== TGGT1_280700 (arginine decarboxylase) in Toxoplasma gondii ==

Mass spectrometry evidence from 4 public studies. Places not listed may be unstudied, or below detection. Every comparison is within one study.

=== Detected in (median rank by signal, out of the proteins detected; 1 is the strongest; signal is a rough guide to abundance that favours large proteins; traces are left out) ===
  tachyzoites; #1200 of 4400 (3 studies, 1000 to 1700)
  cultured cells; #1500 of 2600 (1 study)

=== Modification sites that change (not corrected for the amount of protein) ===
  S36 phosphorylation (TGGT1_280700): RON13 knock-down vs parental ΔKu80 strain, in extracellular RH ΔKu80 Toxoplasma gondii tachyzoites harvested from human foreskin fibroblast cultures: 13-fold higher (n=4)